# Cricetulus griseus Golgin subfamily B member 1 (I79_007444) [G3HAJ0]

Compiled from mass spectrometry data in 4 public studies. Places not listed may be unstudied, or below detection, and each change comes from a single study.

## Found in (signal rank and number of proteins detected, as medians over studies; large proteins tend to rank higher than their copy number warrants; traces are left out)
CHO-K1GS cells	no. 930 of 4700 (1 study)
CHO-K1 cells	no. 1000 of 4400 (3 studies, 580 to 1900)

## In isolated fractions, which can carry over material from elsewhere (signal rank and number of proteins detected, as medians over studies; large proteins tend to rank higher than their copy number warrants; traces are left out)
CHO cells, subcellular fractions pooled	no. 840 of 4600 (1 study)